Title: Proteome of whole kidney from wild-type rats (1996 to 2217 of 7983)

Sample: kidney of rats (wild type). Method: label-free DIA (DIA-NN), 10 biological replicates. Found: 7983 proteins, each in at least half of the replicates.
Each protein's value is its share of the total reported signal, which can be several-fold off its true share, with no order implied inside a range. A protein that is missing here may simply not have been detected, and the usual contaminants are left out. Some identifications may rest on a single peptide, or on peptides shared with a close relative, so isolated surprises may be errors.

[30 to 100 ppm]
- Glyceraldehyde-3-phosphate dehydrogenase (AABR07071101.1)
- ATP-binding cassette sub-family F member 1 (Abcf1)
- Actin-binding LIM protein 1 (Ablim1)
- Acid phosphatase 6, lysophosphatidic (Acp6)
- Long-chain-fatty-acid--CoA ligase 4 (Acsl4)
- Androglobin (Adgb)
- Aminoacyl tRNA synthetase complex-interacting multifunctional protein 1 (Aimp1)
- Aldo-keto reductase family 1 member C18 (Akr1c18)
- Aldehyde dehydrogenase family 16 member A1 (Aldh16a1)
- Anaphase promoting complex subunit 7 (Anapc7)
- Junctophilin (Ap1g2)
- Apolipoprotein C-II (Apoc2)
- ADP-ribosylation factor GTPase-activating protein 2 (Arfgap2)
- ADP-ribosylation factor-like protein 6 (Arl6)
- ADP-ribosylation factor like GTPase 6 interacting protein 1 (Arl6ip1)
- PRA1 family protein 3 (Arl6ip5)
- ADP-ribosylation factor like GTPase 8A (Arl8a)
- Armadillo repeat-containing protein 1 (Armc1)
- Arpin (Arpin)
- Plasma membrane calcium-transporting ATPase 1 (Atp2b1)
- B-cell receptor-associated protein (Bcap29)
- Branched-chain alpha-ketoacid dehydrogenase kinase (Bckdk)
- Myc box-dependent-interacting protein 1 (Bin1)
- BCL2 interacting protein 3 (Bnip3)
- Biotinidase (Btd)
- BUB3 mitotic checkpoint protein (Bub3)
- Calcium/calmodulin-dependent protein kinase type II subunit alpha (Camk2a)
- Macrophage-capping protein (Capg)
- CD2 antigen cytoplasmic tail-binding protein 2 (Cd2bp2)
- Hsp90 co-chaperone Cdc37 (Cdc37)
- Cyclin-dependent kinase 5 (Cdk5)
- Complement factor B (Cfb)
- Complement component factor h-like 1 (Cfhr1)
- MICOS complex subunit Mic25 (Chchd6)
- Calmin (Clmn)
- Coa4
- Cog1
- Collagen alpha-1(II) chain (Col2a1)
- Catechol-O-methyltransferase domain containing 1 (Comtd1)
- Coatomer subunit zeta (Copz1)
- Atypical kinase COQ8A, mitochondrial (Coq8a)
- Copine-1 (Cpne1)
- Crocc
- C-terminal-binding protein 2 (Ctbp2)
- DAZ-associated protein 1 (Dazap1)
- Dynactin subunit 1 (Dctn1)
- Cytoplasmic dynein 1 light intermediate chain 2 (Dync1li2)
- Extracellular matrix protein 1 (Ecm1)
- 116 kDa U5 small nuclear ribonucleoprotein component (Eftud2)
- Eukaryotic translation initiation factor 4C (Eif1ax)
- Eukaryotic translation initiation factor 3 subunit H (Eif3h)
- Eukaryotic translation initiation factor 3 subunit I (Eif3i)
- Eukaryotic translation initiation factor 3 subunit K (Eif3k)
- Eukaryotic translation initiation factor 5 (Eif5)
- ER membrane protein complex subunit 2 (Emc2)
- Extended synaptotagmin-2 (Esyt2)
- Exocyst complex component 3 (Exoc3)
- Exosome component 5 (Exosc5)
- F1M265
- FAS-associated factor 1 (Faf1)
- Fas associated factor family member 2 (Faf2)
- FERM, ARHGEF and pleckstrin domain-containing protein 1 (Farp1)
- High affinity immunoglobulin epsilon receptor subunit gamma (Fcer1g)
- Fibrinogen gamma chain (Fgg)
- Fkbp5
- Peptidyl-prolyl cis-trans isomerase FKBP9 (Fkbp9)
- Flad1
- Flotillin-2 (Flot2)
- Fascin (Fscn1)
- Glucose-6-phosphatase catalytic subunit 1 (G6pc1)
- Grancalcin (Gca)
- Glycerophosphodiester phosphodiesterase 1 (Gde1)
- FAD-linked sulfhydryl oxidase ALR (Gfer)
- GLI pathogenesis-related 2 (Glipr2)
- Guanine nucleotide-binding protein G(I)/G(S)/G(O) subunit gamma-7 (Gng7)
- Golgi integral membrane protein 4 (Golim4)
- Growth factor receptor-bound protein 2 (Grb2)
- G1 to S phase transition 2 (Gspt2)
- Glutathione S-transferase Mu 5 (Gstm5)
- Guanylate cyclase soluble subunit alpha-1 (Gucy1a1)
- Guanylate kinase (Guk1)
- Heterogeneous nuclear ribonucleoprotein L-like (Hnrnpll)
- 4-hydroxyphenylpyruvate dioxygenase-like protein (Hpdl)
- Isoleucine--tRNA ligase, cytoplasmic (Iars1)
- Inducible T-cell co-stimulator ligand (Icoslg)
- Inositol polyphosphate-5-phosphatase K (Inpp5k)
- Isochorismatase domain containing 2b (Isoc2b)
- Integrin alpha-3 (Itga3)
- Kinesin family member 13B (Kif13b)
- Kelch-like protein 25 (Klhl25)
- Importin subunit alpha (Kpna4)
- Galectin (Lgalsl)
- Lines homolog 1 (Lins1)
- Lamin B2 (Lmnb2)
- U6 snRNA-associated Sm-like protein LSm6 (Lsm6)
- Core histone macro-H2A (Macroh2a2)
- Dolichyl-diphosphooligosaccharide--protein glycosyltransferase subunit MAGT1 (Magt1)
- Alpha-mannosidase (Man2b1)
- mitogen-activated protein kinase kinase (Map2k6)
- Microtubule-associated protein 7 (Map7)
- Microfibril associated protein 2 (Mfap2)
- Mitofusin-1 (Mfn1)
- Migration and invasion enhancer 1 (Mien1)
- MOB kinase activator 1A (Mob1a)
- Large ribosomal subunit protein uL14m (Mrpl14)
- Large ribosomal subunit protein bL17m (Mrpl17)
- Large ribosomal subunit protein mL37 (Mrpl37)
- Large ribosomal subunit protein mL45 (Mrpl45)
- Mitochondrial ribosomal protein L58 (Mrpl58)
- Small ribosomal subunit protein bS16m (Mrps16)
- Small ribosomal subunit protein mS23 (Mrps23)
- Mrps28
- Metastasis-associated gene family, member 2 (Mta2)
- Mitochondrial carrier homolog 1 (Mtch1)
- N(alpha)-acetyltransferase 15, NatA auxiliary subunit (Naa15)
- N-acetylated-alpha-linked acidic dipeptidase 2 (Naalad2)
- Nap1l1
- Asparagine--tRNA ligase, cytoplasmic (Nars1)
- Arylamine N-acetyltransferase 1 (Nat1)
- ATP-dependent (S)-NAD(P)H-hydrate dehydratase (Naxd)
- Protein NDRG2 (Ndrg2)
- E3 ubiquitin-protein ligase NEDD4 (Nedd4)
- Glioblastoma amplified sequence (Nipsnap2)
- NLR family member X1 (Nlrx1)
- OCIA domain-containing protein 1 (Ociad1)
- OXA1L, mitochondrial inner membrane protein (Oxa1l)
- Ig lambda-2 chain C region (P20767)
- Parp3
- 28 kDa heat- and acid-stable phosphoprotein (Pdap1)
- Programmed cell death protein 10 (Pdcd10)
- Astrocytic phosphoprotein PEA-15 (Pea15)
- ATP-dependent 6-phosphofructokinase, muscle type (Pfkm)
- Glycerol-3-phosphate phosphatase (Pgp)
- 5-phosphohydroxy-L-lysine phospho-lyase (Phykpl)
- Putative phospholipase B-like 2 (Plbd2)
- Pleckstrin homology domain containing A7 (Plekha7)
- Pleckstrin homology domain-containing family F member 2 (Plekhf2)
- Mitochondrial-processing peptidase subunit alpha (Pmpca)
- Protein O-glucosyltransferase 1 (Poglut1)
- Protein phosphatase 1A (Ppm1a)
- Protein phosphatase Mn(2+)-dependent 1K (Ppm1k)
- Protein phosphatase 1 regulatory subunit 7 (Ppp1r7)
- Serine/threonine-protein phosphatase 2A 55 kDa regulatory subunit B alpha isoform (Ppp2r2a)
- Prolyl endopeptidase (Prep)
- Protein arginine N-methyltransferase 5 (Prmt5)
- 26S proteasome non-ATPase regulatory subunit 9 (Psmd9)
- Proteasome activator complex subunit 1 (Psme1-ps1)
- Prostaglandin-H2 D-isomerase (Ptgds)
- Focal adhesion kinase 1 (Ptk2)
- Tyrosine-protein phosphatase non-receptor type 11 (Ptpn11)
- Ptprd
- Peroxisomal membrane protein 2 (Pxmp2)
- Pyrroline-5-carboxylate reductase 3 (Pycr3)
- PYM homolog 1, exon junction complex associated factor (Pym1)
- Ras-related protein Rab-18 (Rab18)
- Serine hydrolase RBBP9 (Rbbp9)
- Pre-mRNA-splicing factor RBM22 (Rbm22)
- RNA-binding protein 39 (Rbm39)
- RNA binding motif protein, X-linked-like-1 (Rbmxl1/Rbmxrtl)
- RNA-binding protein with multiple splicing (Rbpms)
- Regulator of chromosome condensation 1 (Rcc1)
- Renin (Ren1)
- Protein XRP2 (Rp2)
- Regulatory associated protein of MTOR, complex 1 (Rptor)
- Rano class II histocompatibility antigen, D-1 beta chain (RT1-Db1)
- Scaffold attachment factor B1 (Safb)
- Secretory carrier-associated membrane protein 1 (Scamp1)
- Syndecan-4 (Sdc4)
- SEC24 homolog A, COPII coat complex component (Sec24a)
- Protein transport protein Sec61 subunit alpha isoform 1 (Sec61a1)
- Sec63
- Serpinb8
- Serpin family F member 2 (Serpinf2)
- Actin-histidine N-methyltransferase (Setd3)
- Shootin-1 (Shtn1)
- NAD-dependent protein deacetylase sirtuin-2 (Sirt2)
- Sodium/glucose cotransporter 1 (Slc5a1)
- SRA stem-loop-interacting RNA-binding protein, mitochondrial (Slirp)
- Small nuclear ribonucleoprotein E (Snrpe)
- Alpha-1-syntrophin (Snta1)
- Sorting nexin-17 (Snx17)
- Signal peptidase complex subunit 2 (Spcs2)
- SPRY domain-containing protein 4 (Spryd4)
- Sulfide:quinone oxidoreductase, mitochondrial (Sqor)
- Translocon-associated protein subunit gamma (Ssr3)
- Stomatin (Stom)
- Syntaxin-12 (Stx12)
- Sulfotransferase 2B1 (Sult2b1)
- Transforming, acidic coiled-coil containing protein 2 (Tacc2)
- Phosphatidate cytidylyltransferase, mitochondrial (Tamm41)
- TBC1 domain family member 13 (Tbc1d13)
- Tubulin-specific chaperone D (Tbcd)
- Tubulin-specific chaperone E (Tbce)
- Transcription elongation factor A protein 1 (Tcea1)
- Threonine aldolase 1 (Tha1)
- Mitochondrial import inner membrane translocase subunit TIM50 (Timm50)
- Tight junction protein ZO-1 (Tjp1)
- Transmembrane 9 superfamily member 2 (Tm9sf2)
- Transmembrane protein 43 (Tmem43)
- Thioredoxin-related transmembrane protein 1 (Tmx1)
- Transportin-1 (Tnpo1)
- Mitochondrial import receptor subunit TOM22 homolog (Tomm22)
- Torsin-1A-interacting protein 2 (Tor1aip2)
- Tripartite motif-containing 5 (Trim5)
- Elongation factor Ts, mitochondrial (Tsfm)
- Translin (Tsn)
- Thioredoxin domain-containing protein 5 (Txndc5)
- Splicing factor U2AF subunit (U2af2)
- Ubiquitin-like protein 5 (Ubl5)
- Ubiquilin 2 (Ubqln2)
- Ubiquitin-fold modifier-conjugating enzyme 1 (Ufc1)
- UDP-glucuronosyltransferase 2B15 (Ugt2b15)
- Ubiquitin carboxyl-terminal hydrolase 10 (Usp10)
- ubiquitinyl hydrolase 1 (Usp9x)
- Vacuolar protein sorting 13 homolog C (Vps13c)
- Vacuolar protein sorting-associated protein 4A (Vps4a)
- von Willebrand factor A domain-containing protein 8 (Vwa8)
- Wasf2
- WASH complex subunit 1 (Washc1)
- WASH complex subunit 3 (Washc3)
- Tyrosyl-tRNA synthetase 1 (Yars1)
- RCG33491, isoform CRA_b (Zfp207)